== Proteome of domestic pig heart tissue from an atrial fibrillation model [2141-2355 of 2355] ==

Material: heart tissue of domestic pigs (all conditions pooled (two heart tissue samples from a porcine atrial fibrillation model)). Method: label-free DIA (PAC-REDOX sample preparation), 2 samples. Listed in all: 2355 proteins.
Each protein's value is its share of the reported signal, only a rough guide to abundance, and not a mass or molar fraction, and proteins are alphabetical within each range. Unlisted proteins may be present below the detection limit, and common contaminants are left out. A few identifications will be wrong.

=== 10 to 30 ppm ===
Ig-like domain-containing protein (A0A286ZXI4); ATP-binding cassette sub-family B member 10, mitochondrial (ABCB10) [F1RG41]; Monoacylglycerol lipase ABHD6 (ABHD6) [A0A287A2V4]; Golgi resident protein GCP60 (ACBD3) [I3LPF1]; 1-acylglycerol-3-phosphate O-acyltransferase 3 (AGPAT3) [A0A287A835]; Aldehyde dehydrogenase 16 family member A1 (ALDH16A1) [A0A287AEA5]; Aldehyde dehydrogenase, mitochondrial (ALDH2) [Q2XQV4]; AP-1 complex subunit mu-1 (AP1M1) [A0A287A8E1]; Amyloid-beta precursor protein (APP) [P79307]; Beta-arrestin-1 (ARRB1) [A0A286ZND1]; Atlastin GTPase 3 (ATL3) [A0A286ZXQ0]; Sodium/potassium-transporting ATPase subunit alpha (ATP1A3) [A0A286ZRK2]; V-type proton ATPase subunit H (ATP6V1H) [Q9TVC1]; Beta-1,3-glucosyltransferase (B3GLCT) [A0A287BMM2]; Multifunctional protein CAD (CAD) [I3LLT2]; Calcium regulated heat stable protein 1 (CARHSP1) [A0A4X1VPW4]; Monocyte differentiation antigen CD14 (CD14) [A2SW51]; Charged multivesicular body protein 4B (CHMP4B) [A0A4X1T3F8].
Cytoskeleton-associated protein 5 (CKAP5) [A0A287AK10]; Cullin-1 (CUL1) [A0A286ZMM6]; Cytochrome b5 (CYB5B) [A0A4X1SFP8]; Drebrin like (DBNL) [A0A287ADG1]; Dynactin subunit 4 (DCTN4) [A0A4X1TB62]; Density-regulated protein (DENR) [A0A4X1UG52]; Diacylglycerol kinase (DGKZ) [A0A287A1A9]; ATP-dependent RNA helicase DHX15 (DHX15) [A0A287AQJ7]; DnaJ homolog subfamily A member 1 (DNAJA1) [F1SE73]; Developmentally regulated GTP binding protein 1 (DRG1) [A0A5G2R9F2]; 116 kDa U5 small nuclear ribonucleoprotein component (EFTUD2) [A0A287A5P3]; ER membrane protein complex subunit 1 (EMC1) [A0A5G2QFL4]; ER membrane protein complex subunit 3 (EMC3) [A0A4X1UUJ9]; Enolase-phosphatase E1 (ENOPH1) [A0A5G2Q9C2]; Epsin 1 (EPN1) [A0A286ZY48]; Endothelial cell adhesion molecule (ESAM) [A0A4X1VH14]; Exocyst complex component 2 (EXOC2) [A0A286ZZM4]; H2B clustered histone 4 (F2Z581).
Phenylalanine--tRNA ligase, mitochondrial (FARS2) [A0A287B0P0]; Fucose-1-phosphate guanylyltransferase (FPGT) [A0A8D1BV64]; Glutamate--cysteine ligase regulatory subunit (GCLM) [A0A287AA47]; Mannose-1-phosphate guanylyltransferase catalytic subunit beta (GMPPB) [P0C5I2]; Golgi reassembly stacking protein 2 (GORASP2) [A0A5G2QDE7]; GDH/6PGL endoplasmic bifunctional protein (H6PD) [A0A286ZYN1]; Hippocalcin-like protein 1 (HPCAL1) [Q06AT0]; Nucleolar protein 3 (HSF4) [A0A287B0N7]; Hsp70-binding protein 1 (HSPBP1) [A0A287BJM3]; Immunoglobulin binding protein 1 (IGBP1) [K7GQ35]; Integrin beta-1-binding protein 2 (ITGB1BP2) [Q462R2]; Jupiter microtubule associated homolog 2 (JPT2) [A0A5G2QK57]; Ragulator complex protein LAMTOR3 (LAMTOR3) [A0A287AYR5]; Uncharacterized protein (LOC110259265) [A0A287BIA5]; Leucine-rich repeat-containing protein 57 (LRRC57) [F1SI25]; LRR binding FLII interacting protein 1 (LRRFIP1) [F1SJI2]; Tyrosine-protein kinase (LYN) [A0A286ZMM8]; Leucine zipper transcription factor-like protein 1 (LZTFL1) [A0A4X1T8R7].
Alpha-mannosidase (MAN2B1) [A0A287BHP5]; NADP-dependent malic enzyme (ME1) [Q29558]; Methionine aminopeptidase (METAP1D) [A0A287ABG5]; Microfibril-associated glycoprotein 4 (MFAP4) [A0A287AB52]; Methylated-DNA--protein-cysteine methyltransferase (MGMT) [A0A287ATP1]; Corrinoid adenosyltransferase MMAB (MMAB) [F1RIS6]; 55 kDa erythrocyte membrane protein (MPP1) [F1RZ25]; Large ribosomal subunit protein uL13m (MRPL13) [A0A5G2QCM3]; Large ribosomal subunit protein mL37 (MRPL37) [A0A287BIV6]; Large ribosomal subunit protein mL39 (MRPL39) [A0A287ANF1]; Mitochondrial ribosomal protein S35 (MRPS35) [A0A287AJK6]; Nicotinamide phosphoribosyltransferase (NAMPT) [Q52I78]; NBAS subunit of NRZ tethering complex (NBAS) [A0A8W4FKU1]; HECT-type E3 ubiquitin transferase (NEDD4L) [A0A286ZR21]; Nuclear mitotic apparatus protein 1 (NUMA1) [A0A286ZK49]; Oxysterol-binding protein (OSBP) [F1RMJ9]; Programmed cell death protein 4 (PDCD4) [A0A4X1TG29]; Phosphatidylinositol 5-phosphate 4-kinase type-2 alpha (PIP4K2A) [O13010].
Purine nucleoside phosphorylase (PNP) [A0A287A2Y1]; GDP-fucose protein O-fucosyltransferase 1 (POFUT1) [A0A8D0USJ8]; Serine/threonine-protein phosphatase (PPP6C) [A0A5G2QHW7]; 5'-AMP-activated protein kinase subunit beta-1 (PRKAB1) [A0A8D1LXQ5]; Major prion protein (PRNP) [P49927]; Paxillin (PXN) [A0A5G2RG25]; Rab3 GTPase-activating protein catalytic subunit (RAB3GAP1) [F1S0D4]; RELA proto-oncogene, NF-kB subunit (RELA) [A0A286ZJ10]; Rho-related GTP-binding protein RhoG (RHOG) [A0A287B510]; RUN and FYVE domain-containing protein 1 (RUFY1) [A0A5G2QEU1]; Sec1 family domain containing 2 (SCFD2) [A0A5G2Q8C9]; Secernin 3 (SCRN3) [A0A8D1VMH1]; Syndecan binding protein (SDCBP) [F1RT83]; Protein SEC13 homolog (SEC13) [A0A5G2RJI2]; Splicing factor 3a subunit 3 (SF3A3) [A0A5G2QSK9]; Serine hydroxymethyltransferase (SHMT1) [A0A286ZN35]; Choline transporter-like protein (SLC44A1) [A0A5G2QAE8]; SNARE-associated protein Snapin (SNAPIN) [A0A286ZUD5].
Sorbin and SH3 domain containing 3 (SORBS3) [F1RMA6]; Arsenite-resistance protein 2 (SRRT) [A0A5G2QX23]; Single-stranded DNA-binding protein (SSBP1) [A0A287A6V6]; Signal transducing adaptor molecule (STAM) [A0A5G2RE13]; Striatin-3 (STRN3) [A0A287BPF1]; Surfeit locus protein 4 (SURF4) [A0A286ZQW5]; Tetratricopeptide repeat, ankyrin repeat and coiled-coil containing 1 (TANC1) [A0A287ABL0]; TAR DNA-binding protein 43 (TARDBP) [A0A8D0UXS6]; Tubulin-specific chaperone D (TBCD) [F1RZZ1]; Fructose-2,6-bisphosphatase TIGAR (TIGAR) [F1SKZ0]; TIP41-like protein (TIPRL) [A0A4X1V4M0]; Regulator of nonsense transcripts 1 (UPF1) [A0A286ZYJ8]; Vacuolar protein-sorting-associated protein 36 (VPS36) [A0A287B6V1].

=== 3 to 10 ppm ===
A0A287AYN4; ATP binding cassette subfamily A member 9 (ABCA9) [A0A8W4F7C4]; Actin-like protein 6A (ACTL6A) [A0A287A2P6]; Adenylate kinase 4, mitochondrial (AK4) [B1NI70]; Aldehyde dehydrogenase 1 family member A2 (ALDH1A2) [A0A5G2RN58]; Polyunsaturated fatty acid lipoxygenase ALOX15 (ALOX15) [P16469]; Alpha-protein kinase 3 (ALPK3) [A0A287ABZ9]; Ankyrin repeat and SAM domain-containing protein 1A (ANKS1A) [A0A287AJ68]; Ankyrin repeat and SOCS box containing 2 (ASB2) [A0A286ZZK0]; Atlastin GTPase 2 (ATL2) [A0A286ZMD2]; BRISC and BRCA1-A complex member 2 (BABAM2) [A0A287BEJ2]; BAG family molecular chaperone regulator 5 (BAG5) [K9IVC2]; Brain abundant membrane attached signal protein 1 (BASP1) [A0A287ALA0]; BolA family member 1 (BOLA1) [F1SDF8]; Complement C5 (C5) [A0A286ZKB4]; calcium/calmodulin-dependent protein kinase (CAMKK1) [A0A5G2QM95]; Coiled-coil domain containing 124 (CCDC124) [F1S924]; CDK5 regulatory subunit associated protein 3 (CDK5RAP3) [A0A5G2R2E2]; Cytokine induced apoptosis inhibitor 1 (CIAPIN1) [A0A5G2R1Z2]; Chloride intracellular channel protein (CLIC2) [A0A4X1T8K6]; CAP-Gly domain containing linker protein 1 (CLIP1) [A0A287B7U5]; Coronin (CORO7) [A0A5G2R8I5]; Casein kinase II subunit beta (CSNK2B) [P67872].
Chondroitin sulfate proteoglycan 4 (CSPG4) [F1SJ86]; Cytochrome P450 family 20 subfamily A member 1 (CYP20A1) [A0A287AJ02]; m7GpppX diphosphatase (DCPS) [A0A8W4FN36]; H/ACA ribonucleoprotein complex subunit DKC1 (DKC1) [A0A287ADD4]; non-specific serine/threonine protein kinase (DMPK) [A0A287A6K5]; EMILIN-1 (EMILIN1) [A0A287BH14]; Aminopeptidase (ERAP1) [K7GLU6]; FAS-associated death domain protein (FADD) [Q56VC2]; Family with sequence similarity 114 member A1 (FAM114A1) [A0A287AFB8]; FERM domain containing kindlin 3 (FERMT3) [F1RQ01]; Protein farnesyltransferase subunit beta (FNTB) [A0A4X1UDZ1]; FRY microtubule binding protein (FRY) [A0A5G2QK32]; Fibronectin type III and SPRY domain containing 2 (FSD2) [A0A8D1R236]; Ras GTPase-activating protein-binding protein 2 (G3BP2) [A0A287AG37]; Guanine nucleotide-binding protein subunit beta-5 (GNB5) [A0A5G2RJA5]; Glypican 4 (GPC4) [F1RTE1]; Glycogen synthase kinase-3 beta (GSK3B) [I6YP72]; E3 ubiquitin-protein ligase (HECTD1) [F1SHF6]; Porphobilinogen deaminase (HMBS) [A0A287B3J0]; Isoamyl acetate-hydrolyzing esterase 1 homolog (IAH1) [A0A287B3A3]; Inositol polyphosphate 1-phosphatase (INPP1) [F1SN51]; Intersectin-1 (ITSN1) [A0A287A536]; KN motif and ankyrin repeat domain-containing protein 2 (KANK2) [A0A287B2K8].
Kinesin family member 1C (KIF1C) [F1RFY6]; Keratin, type II cytoskeletal 8 (KRT8) [A0A287A8E9]; leucine--tRNA ligase (LARS2) [A0A5G2QTJ3]; LETM1 domain containing 1 (LETMD1) [A0A286ZLJ0]; Lysophosphatidylglycerol acyltransferase 1 (LPGAT1) [A0A287AYP8]; Mesencephalic astrocyte derived neurotrophic factor (MANF) [A0A287A2R1]; Dual specificity mitogen-activated protein kinase kinase 2 (MAP2K2) [A0A5G2RHW3]; Protein MEMO1 (MEMO1) [A0A287BNP5]; Target of rapamycin complex subunit LST8 (MLST8) [F1RFA8]; Mannosyl-oligosaccharide glucosidase (MOGS) [K7N7E7]; Large ribosomal subunit protein mL50 (MRPL50) [I3L9H6]; 28S ribosomal protein S21, mitochondrial (MRPS21) [A0A286ZNB3]; Peptide-methionine (R)-S-oxide reductase (MSRB3) [A0A1Z1VUJ8]; Unconventional myosin-Ib (MYO1B) [A0A4X1T0K4]; Nck-associated protein 1 (NCKAP1) [A0A287AAK8]; NADH dehydrogenase [ubiquinone] 1 alpha subcomplex assembly factor 4 (NDUFAF4) [F1RY01]; tRNA (cytosine(34)-C(5))-methyltransferase (NSUN2) [A0A5G2QRK5]; Nuclear pore complex protein Nup93 (NUP93) [A0A287ACN4]; 2'-5' oligoadenylate synthase (OAS2) [A0A287A8Q1]; Optineurin (OPTN) [Q7YS99]; Phosphofurin acidic cluster sorting protein 1 (PACS1) [A0A287BMC4]; Protein-serine/threonine kinase (PDK4) [A0A4X1TV77]; GPI transamidase component PIG-S (PIGS) [I3LLF3].
Phosphatidylinositol transfer protein beta isoform (PITPNB) [A0A5G2QMX1]; cAMP-dependent protein kinase inhibitor alpha (PKIA) [Q71U53]; 1-phosphatidylinositol 4,5-bisphosphate phosphodiesterase (PLCB1) [A0A480K9S0]; Plasmalemma vesicle associated protein (PLVAP) [A0A287AU22]; Protein phosphatase 1 regulatory subunit (PPP1R12C) [A0A5G2QP28]; 5'-AMP-activated protein kinase catalytic subunit alpha-1 (PRKAA1) [I3LJD8]; cGMP-dependent protein kinase (PRKG1) [A0MLS8]; Pre-mRNA-processing-splicing factor 8 (PRPF8) [F1RHH8]; Tyrosine-protein phosphatase non-receptor type (PTPN11) [A0A480LMF4]; Ras-related protein Rab-20 (RAB20) [I3LCA7]; RAB2B, member RAS onco family (RAB2B) [F1S8J6]; Ribonuclease 4 (RNASE4) [P15468]; Rho-associated protein kinase 1 (ROCK1) [A0A287ASJ3]; Serine--tRNA ligase, mitochondrial (SARS2) [F1RI32]; Spliceosome associated factor 3, U4/U6 recycling protein (SART3) [A0A286ZX14]; Selenoprotein F (SELENOF) [A1Z623]; SH3 domain containing GRB2 like 1, endophilin A2 (SH3GL1) [A0A8W4F870]; Mitochondrial glutamate carrier 1 (SLC25A22) [A0A8W4FN88]; Synaptosomal-associated protein (SNAP23) [A0A287AHK8]; C-Jun-amino-terminal kinase-interacting protein 4 (SPAG9) [A0A286ZRZ7]; Sequestosome-1 (SQSTM1) [A0A287BLE1]; LSM1 homolog, mRNA degradation associated (STAR) [A0A287B8U6]; Double-stranded RNA-binding protein Staufen homolog 1 (STAU1) [A0A287B676].
E3 ubiquitin-protein ligase CHIP (STUB1) [A0A287BGG6]; Syntaxin-4 (STX4) [A0A4X1TJZ6]; Thrombospondin-4 (THBS4) [A0A5G2QTC8]; Tripartite motif-containing protein 54 (TRIM54) [A0A286ZKH6]; UDP-N-acetylhexosamine pyrophosphorylase-like protein 1 (UAP1L1) [A0A287AAG0]; Ubiquitin-protein ligase E3C (UBE3C) [F1SHV8]; E3 ubiquitin-protein ligase (UBR3) [F1S1V0]; UBX domain-containing protein 4 (UBXN4) [F1S0D8]; Ufm1-specific protease 2 (UFSP2) [F1RZQ3]; Ubiquitin carboxyl-terminal hydrolase (USP13) [F1SGC5]; Ubiquitin carboxyl-terminal hydrolase 15 (USP15) [A0A8W4FCL3]; Ubiquitin carboxyl-terminal hydrolase 24 (USP24) [I3LGC6]; Vacuolar protein sorting 13 homolog C (VPS13C) [A0A287AZG6]; Vacuolar protein sorting-associated protein 45 (VPS45) [A0A4X1SHS6]; WD repeat-containing protein 37 (WDR37) [A0A286ZXF5]; WD repeat-containing protein 44 (WDR44) [A0A287A081].

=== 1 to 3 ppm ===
Ladinin 1 (LAD1) [A0A287BSQ4]; Phosphatidylserine synthase (PTDSS2) [A0A287A041]; Ubiquitin carboxyl-terminal hydrolase 7 (USP7) [A0A8W4F9P7]; Transcriptional coactivator YAP1 (YAP1) [A0A286ZNK4].